# Os08g0139100 (Os08g0139100 protein), Oryza sativa

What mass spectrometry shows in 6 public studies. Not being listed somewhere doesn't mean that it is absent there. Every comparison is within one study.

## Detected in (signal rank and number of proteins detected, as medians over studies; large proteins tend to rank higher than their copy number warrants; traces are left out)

- shoot (Oryza sativa with Rhizoctonia solani) [#2300 of 4300 (1 study)]
- shoot [#2500 of 4300 (1 study)]
- seedling [#2800 of 4200 (1 study)]
- leaf [#4500 of 7700 (4 studies, 1900 to 5100)]